Title: GATAD2B (Transcriptional repressor p66-beta), Homo sapiens [Q8WXI9] (entries 1 to 245 of 737)

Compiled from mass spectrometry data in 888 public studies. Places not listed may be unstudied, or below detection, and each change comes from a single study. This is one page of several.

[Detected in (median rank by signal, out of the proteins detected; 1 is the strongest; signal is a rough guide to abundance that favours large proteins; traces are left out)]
• high-grade glioma [rank 200 of 4600 (1 study)]
• 1321N1 cells [rank 580 of 11000 (1 study)]
• Flp-In T-REx 293 cells [rank 580 of 8300 (1 study)]
• cortical plate [rank 330 of 2600 (1 study)]
• MD55A3 cells [rank 660 of 7700 (1 study)]
• D283 Med cells [rank 770 of 9600 (1 study)]
• LP-1 cells [rank 980 of 8100 (1 study)]
• ventricular zone [rank 570 of 2600 (1 study)]
• SCC13 cells [rank 790 of 4400 (1 study)]
• OPM-2 cells [rank 1100 of 8100 (1 study)]
• NCI-H929 cells [rank 1100 of 8500 (1 study)]
• JJN-3 cells [rank 1100 of 8400 (1 study)]
• T-ALL cells [rank 1000 of 7500 (1 study)]
• MAST109 cells [rank 1100 of 8700 (1 study)]
• CD4+ T cells [rank 1100 of 7700 (3 studies, 1000 to 1300)]
• Mast97 cells [rank 1200 of 8700 (1 study)]
• KCNR cells [rank 1200 of 8700 (1 study)]
• CD34+ hematopoietic stem/progenitor cells [rank 1100 of 7000 (1 study)]
• P12-ICHIKAWA cells [rank 780 of 3300 (1 study)]
• HPB-ALL cells [rank 780 of 3200 (1 study)]
• NB1 cells [rank 1300 of 8300 (2 studies, 990 to 1600)]
• MOLT-4 cells [rank 1000 of 5600 (2 studies, 620 to 1500)]
• SK-N-BE(2) cells (Homo sapiens with Human alphaherpesvirus 3) [rank 1100 of 5600 (1 study)]
• ERα-CALUX cells [rank 1000 of 4700 (1 study)]
• KARPAS-45 cells [rank 850 of 3400 (1 study)]
• ALL-SIL cells [rank 840 of 3300 (1 study)]
• SK-N-BE(2) cells [rank 1200 of 6600 (2 studies, 950 to 1400)]
• Merkel cell carcinoma xenograft tumor (Homo sapiens with Mus musculus) [rank 1500 of 11000 (1 study)]
• medulloblastoma tumor [rank 1400 of 8300 (1 study)]
• HSB-2 cells [rank 870 of 3300 (1 study)]
• LOUCY cells [rank 920 of 3600 (1 study)]
• RC-K8 cells [rank 1300 of 7800 (1 study)]
• 293T cells (Homo sapiens with Severe acute respiratory syndrome coronavirus 2) [rank 1400 of 7600 (1 study)]
• SEM cells [rank 1400 of 8100 (1 study)]
• 293T cells [rank 1400 of 7600 (1 study)]
• osteosarcoma cells [rank 1300 of 7100 (1 study)]
• RPMI-8226 cells [rank 1300 of 6200 (2 studies, 870 to 1700)]
• medulloblastoma [rank 1400 of 7700 (2 studies, 1300 to 1500)]
• MOLT-16 cells [rank 950 of 3400 (1 study)]
• skeletal muscle fibers [rank 680 of 1700 (4 studies, 460 to 1100)]
• PEER cells [rank 960 of 3400 (1 study)]
• CCRF-CEM cells [rank 1000 of 3600 (1 study)]
• JeKo-1 cells [rank 1300 of 5500 (1 study)]
• C-28/I2 cells [rank 1100 of 3800 (1 study)]
• KYSE-270 cells [rank 1600 of 8300 (1 study)]
• CD8+ CAR-T cells [rank 1400 of 6400 (1 study)]
• VCaP cells [rank 1400 of 6300 (2 studies, 1300 to 1600)]
• NALM-6 cells [rank 1600 of 8100 (1 study)]
• skin tumor [rank 1500 of 6500 (1 study)]
• EGI-1 cells [rank 1400 of 5800 (1 study)]
• BLM cells [rank 1600 of 7700 (1 study)]
• T2 cells [rank 1300 of 4700 (1 study)]
• SNU-C5 cells (Homo sapiens with Escherichia coli) [rank 1800 of 9100 (1 study)]
• SK-OV-3 cells [rank 990 of 2800 (4 studies, 120 to 3200)]
• iPSC-derived neural cells [rank 1700 of 8300 (1 study)]
• spleen [rank 1100 of 3200 (1 study)]
• thymus [rank 1000 of 3100 (1 study)]
• Hep3B2.1-7 cells [rank 1500 of 6600 (1 study)]
• SH-SY5Y cells [rank 1700 of 7500 (13 studies, middle half 1500 to 1900)]
• B cells [rank 1300 of 4400 (2 studies)]
• Kasumi-1 cells [rank 1300 of 4500 (3 studies, 1000 to 2200)]
• OVCAR-3 cells [rank 1800 of 8700 (2 studies, 1700 to 1900)]
• LNCaP AI cells [rank 1600 of 6700 (1 study)]
• SNU-C5 cells [rank 1700 of 8000 (1 study)]
• neurons [rank 1500 of 5800 (1 study)]
• Huh7 cells (Homo sapiens with Severe acute respiratory syndrome coronavirus 2) [rank 1700 of 7600 (1 study)]
• double-positive cells [rank 1500 of 5800 (1 study)]
• frontal lobe [rank 1100 of 3000 (1 study)]
• NCI-H660 cells [rank 1900 of 9500 (1 study)]
• SaOS-2 cells [rank 1600 of 7000 (1 study)]
• conventional CD4+ T cells [rank 1100 of 3000 (1 study)]
• A2780 cells [rank 1600 of 6100 (4 studies, 700 to 1900)]
• RD cells (Homo sapiens with Enterovirus A71) [rank 1000 of 2600 (1 study)]
• neuroblastoma cells [rank 1000 of 2700 (2 studies, 750 to 1300)]
• 22Rv1 cells [rank 1400 of 5100 (8 studies, middle half 1100 to 1700)]
• HEK293 Flp-In cells [rank 1900 of 8400 (1 study)]
• B-ALL cells [rank 880 of 1800 (1 study)]
• SK-BR-3 cells [rank 1500 of 5600 (3 studies, 1200 to 2100)]
• regulatory T cells [rank 1100 of 3100 (1 study)]
• MDA-MB-435 cells [rank 930 of 2000 (1 study)]
• peripheral blood leukocytes [rank 1300 of 4100 (1 study)]
• KBM-7 cells [rank 1800 of 7500 (1 study)]
• SUP-T1 cells [rank 1100 of 2700 (2 studies, 830 to 1400)]
• memory T cells [rank 1600 of 5500 (1 study)]
• T-REx-293 cells [rank 1800 of 7100 (2 studies, 1500 to 2000)]
• H460 cells [rank 1500 of 4800 (2 studies, 1200 to 1700)]
• HEK293 cells [rank 1700 of 6000 (44 studies, middle half 1200 to 2200)]
• HCCLM3 cells [rank 1600 of 5800 (1 study)]
• KMS-34 cells [rank 1500 of 4700 (1 study)]
• ovarian clear cell carcinoma cells [rank 1700 of 6100 (1 study)]
• HEL cells [rank 1600 of 5500 (1 study)]
• RS4;11 cells [rank 1700 of 5800 (1 study)]
• HMC3 cells [rank 2000 of 8100 (2 studies)]
• SF188 cells [rank 1100 of 2800 (1 study)]
• cultured breast cell line [rank 1800 of 6900 (1 study)]
• tumor [rank 1700 of 6200 (1 study)]
• naive T cells [rank 1600 of 5400 (1 study)]
• SK-N-SH cells [rank 1300 of 3300 (1 study)]
• 1BR3-hTERT cells [rank 1900 of 7400 (1 study)]
• HEL92.1.7 cells [rank 1700 of 5800 (1 study)]
• SK-MEL-239 cells [rank 1500 of 4700 (1 study)]
• N/TERT-1 keratinocytes [rank 1900 of 6900 (1 study)]
• LM3 cells [rank 1700 of 5300 (1 study)]
• EA.hy926 cells [rank 2000 of 7900 (2 studies, 2000 to 2100)]
• naive B cells [rank 1300 of 3300 (2 studies, 1000 to 1600)]
• HEK293T cells [rank 1700 of 5500 (40 studies, middle half 1300 to 2200)]
• TT cells [rank 2100 of 8100 (1 study)]
• Ishikawa cells [rank 1900 of 6800 (1 study)]
• LS180 cells [rank 2400 of 11000 (1 study)]
• embryoid bodies [rank 2000 of 7200 (1 study)]
• neural stem cells [rank 2100 of 8400 (2 studies, 1900 to 2400)]
• cultured cancer cells [rank 2100 of 8300 (1 study)]
• THP-1 cells [rank 1600 of 4800 (17 studies, middle half 1500 to 2100)]
• giant cell tumor of bone cells [rank 2000 of 7000 (1 study)]
• CHME3 cells [rank 1400 of 3800 (1 study)]
• HUVEC-CS cells [rank 1800 of 5900 (1 study)]
• SK-MEL-147 cells [rank 2100 of 8000 (1 study)]
• LN-229 cells [rank 1300 of 2900 (1 study)]
• Hs 578T cells [rank 1800 of 5500 (1 study)]
• U1 cells (Homo sapiens with Human immunodeficiency virus 1) [rank 1900 of 6400 (1 study)]
• glioma stem cells [rank 2000 of 7000 (3 studies, 1900 to 2900)]
• HD-MB03 cells [rank 1600 of 4300 (2 studies, 1100 to 2100)]
• telencephalic organoids [rank 1800 of 5900 (1 study)]
• iPSC-derived cardiomyocytes [rank 1900 of 6000 (3 studies, 1700 to 3000)]
• MCF7 and T47D cells [rank 2100 of 7400 (1 study)]
• KG-1a cells [rank 1900 of 6000 (1 study)]
• MCF10A cells [rank 1900 of 6000 (8 studies, middle half 1700 to 2100)]
• T24 cells [rank 1600 of 4400 (4 studies, 820 to 2600)]
• umbilical cord blood [rank 1100 of 2200 (1 study)]
• HAP1 cells [rank 2000 of 7000 (12 studies, middle half 1700 to 2700)]
• H1688 cells [rank 1100 of 2200 (1 study)]
• iPSC-derived neuronal cells [rank 2100 of 7600 (1 study)]
• A431 cells [rank 2200 of 7900 (3 studies, 740 to 2700)]
• NBL-S cells [rank 1500 of 3900 (1 study)]
• JHOC-5 cells [rank 2000 of 6900 (2 studies, 850 to 3200)]
• CD3+ T cells [rank 1400 of 3100 (1 study)]
• SW620 cells [rank 2000 of 6500 (5 studies, 1400 to 4400)]
• peripheral blood leukemia cells [rank 1800 of 5600 (3 studies, 1700 to 2300)]
• HT-29 cells [rank 2100 of 7500 (5 studies, 1800 to 3400)]
• BT-549 cells [rank 2100 of 7000 (3 studies, 2000 to 2200)]
• dermal microvascular endothelial cells [rank 2000 of 6700 (2 studies, 2000 to 2100)]
• HEK293A cells [rank 1600 of 4400 (1 study)]
• gastric cancer cell lines [rank 2100 of 7500 (1 study)]
• AMO-1 cells [rank 1600 of 3900 (2 studies, 790 to 2300)]
• BT-474 cells [rank 1900 of 5800 (4 studies, 1100 to 2000)]
• RD cells [rank 2200 of 7700 (2 studies, 2100 to 2300)]
• PNT1A cells [rank 1800 of 5300 (1 study)]
• cervical squamous cell carcinoma cells [rank 2000 of 6300 (1 study)]
• diffuse intrinsic pontine glioma cells [rank 1300 of 2600 (1 study)]
• Ramos cells [rank 1700 of 4500 (5 studies, 1300 to 2200)]
• AC16 cells [rank 2000 of 6500 (2 studies, 1900 to 2200)]
• PLB-985 cells [rank 1900 of 5900 (1 study)]
• LX-2 cells [rank 2200 of 7300 (2 studies, 2100 to 2200)]
• Jurkat cells [rank 2000 of 6500 (15 studies, middle half 1700 to 2800)]
• monocyte-derived dendritic cells [rank 1200 of 2100 (1 study)]
• GP2d cells [rank 2000 of 6200 (1 study)]
• SK-N-BE(2)-C cells [rank 1700 of 4700 (1 study)]
• neural progenitor cells [rank 2200 of 7300 (3 studies, 1500 to 2900)]
• lentoid bodies [rank 2400 of 8700 (1 study)]
• Ewing sarcoma cells [rank 2200 of 7300 (1 study)]
• peripheral blood mononuclear cells [rank 2000 of 5900 (3 studies, 1400 to 3200)]
• A375 cells [rank 2000 of 6000 (13 studies, middle half 1500 to 2200)]
• peripheral blood AML blasts [rank 1900 of 5500 (1 study)]
• MO3.13 cells [rank 1100 of 1800 (2 studies, 1000 to 1200)]
• T47D cells [rank 1900 of 5600 (5 studies, 1600 to 3100)]
• AC16 cells (Homo sapiens with Severe acute respiratory syndrome coronavirus 2) [rank 1700 of 4400 (1 study)]
• U937 cells [rank 1900 of 5400 (6 studies, 880 to 2100)]
• OCI-Ly1 cells [rank 2300 of 7900 (1 study)]
• HLE-B3 cells [rank 1800 of 4600 (1 study)]
• SK-N-SH cells (Homo sapiens with Japanese encephalitis virus) [rank 1500 of 3200 (1 study)]
• BJ-5ta cells [rank 2100 of 6400 (1 study)]
• cortical organoids [rank 1800 of 4800 (3 studies, 1700 to 2000)]
• embryonic stem cells [rank 2200 of 7100 (6 studies, 1500 to 2900)]
• WM239A cells [rank 2200 of 7200 (1 study)]
• SET-2 cells [rank 2000 of 5900 (1 study)]
• WPMY-1 cells [rank 1500 of 3100 (1 study)]
• Flp-In 293 cells [rank 2300 of 7700 (1 study)]
• HL-60 cells [rank 2000 of 5700 (3 studies, 1100 to 2700)]
• SKOV3-IP1 cells [rank 2100 of 6300 (1 study)]
• PL-21 cells [rank 2000 of 5700 (1 study)]
• Huh7 cells [rank 2300 of 7500 (8 studies, middle half 2000 to 2900)]
• A375R cells [rank 2000 of 5600 (1 study)]
• NCI-H1975 cells [rank 2400 of 7900 (1 study)]
• acute myeloid leukemia cells [rank 1700 of 4300 (1 study)]
• HMy2.C1R cells [rank 2300 of 7700 (1 study)]
• SNU-423 cells [rank 2200 of 6600 (1 study)]
• Patu-T cells [rank 1400 of 2800 (1 study)]
• BE(2)-C cells [rank 2000 of 5400 (2 studies, 1500 to 2500)]
• NCI-H23 cells [rank 2000 of 5400 (2 studies, 1300 to 2600)]
• HFFF-TERT fibroblasts (Homo sapiens with Human betaherpesvirus 5) [rank 2200 of 7000 (2 studies, 2200 to 2300)]
• Calu-3 cells [rank 2300 of 7400 (2 studies, 1600 to 3000)]
• prostate cancer cells [rank 2300 of 7100 (3 studies, 890 to 3300)]
• SD-1 cells [rank 2000 of 5700 (1 study)]
• OCI-AML5 cells [rank 2100 of 5900 (1 study)]
• SK-MEL-2 cells [rank 2200 of 6600 (1 study)]
• SUM159PT cells [rank 2000 of 5600 (5 studies, 1100 to 2600)]
• KG-1 cells [rank 2100 of 6000 (1 study)]
• MDA-MB-231-LM2 cells [rank 2000 of 5600 (1 study)]
• AML blasts [rank 1900 of 5000 (1 study)]
• OCI cells [rank 1500 of 2900 (1 study)]
• SK-N-SH cells (Homo sapiens with West Nile virus) [rank 1600 of 3200 (1 study)]
• MCF-7 cells [rank 2200 of 6400 (21 studies, middle half 1900 to 2700)]
• SK-MEL-28 cells [rank 2800 of 11000 (1 study)]
• CD8+ T cells [rank 1300 of 2400 (2 studies, 1300 to 1400)]
• bladder cancer cell lines [rank 1900 of 4900 (1 study)]
• MDA-MB-468 cells [rank 2200 of 6200 (4 studies, 1400 to 2400)]
• cancer cell lines [rank 2300 of 6900 (2 studies, 2000 to 2600)]
• Calu-3 cells (Homo sapiens with Severe acute respiratory syndrome coronavirus 2) [rank 2400 of 7400 (3 studies, 2100 to 3100)]
• EBC-1 cells [rank 1900 of 5000 (2 studies, 1600 to 2300)]
• HSC-6 cells [rank 1600 of 3200 (1 study)]
• MM.1S cells [rank 2100 of 5600 (8 studies, middle half 1800 to 2700)]
• LN-18 cells [rank 1300 of 2300 (1 study)]
• iPSC-derived retinal pigment epithelium [rank 2400 of 7600 (1 study)]
• induced regulatory T cells [rank 1600 of 3500 (1 study)]
• Huh7 cells (Homo sapiens with MERS coronavirus) [rank 2300 of 6900 (1 study)]
• OCI-AML3 cells [rank 1800 of 4300 (3 studies, 860 to 2100)]
• neural stem cell spheroids [rank 1400 of 2600 (1 study)]
• NIH:OVCAR-3 cells [rank 2000 of 4900 (1 study)]
• mobilized peripheral blood CD34+ cells [rank 2600 of 8300 (1 study)]
• HaCaT cells [rank 2000 of 4900 (6 studies, 1300 to 2400)]
• A1847 cells [rank 1900 of 4400 (1 study)]
• lung adenocarcinoma cells [rank 2400 of 7100 (2 studies, 770 to 4000)]
• PSN1 cells [rank 2700 of 8900 (1 study)]
• intrahepatic cholangiocarcinoma cell lines [rank 1500 of 2700 (1 study)]
• brain organoids (Homo sapiens with Oropouche virus) [rank 2100 of 5200 (1 study)]
• H4 cells [rank 2000 of 5100 (1 study)]
• MM6 cells [rank 2200 of 5900 (1 study)]
• COR-L24 cells [rank 2600 of 8500 (1 study)]
• chronic lymphocytic leukemia cells [rank 1800 of 3800 (3 studies, 1200 to 2000)]
• HK-2 cells [rank 1900 of 4600 (2 studies, 780 to 3100)]
• U2OS cells [rank 2000 of 4800 (20 studies, middle half 1800 to 2500)]
• OECM-1 cells [rank 2300 of 6700 (1 study)]
• HBEC3-KT cells [rank 2000 of 4600 (1 study)]
• HaCaT cells (Homo sapiens with Human alphaherpesvirus 1) [rank 2200 of 5800 (1 study)]
• UPMM2 cells [rank 1600 of 3000 (1 study)]
• THP-1 cells (Homo sapiens with Mycobacterium marinum) [rank 1600 of 3100 (1 study)]
• granulosa cells [rank 2200 of 5700 (1 study)]
• MEG-01 cells [rank 2500 of 7300 (2 studies, 2200 to 2700)]
• THP-1 cells (Homo sapiens with Semliki Forest virus) [rank 2000 of 4900 (1 study)]
• MNT-1 cells [rank 2200 of 5800 (2 studies, 1500 to 2900)]
• Mono-Mac-6 cells [rank 2200 of 6000 (1 study)]
• HCT116 cells [rank 2200 of 5700 (29 studies, middle half 1800 to 2700)]
• patient-derived glioblastoma cells [rank 1900 of 4100 (1 study)]
• UT-7 cells [rank 2200 of 5900 (1 study)]
• CD34+ bone marrow cells [rank 1900 of 4100 (1 study)]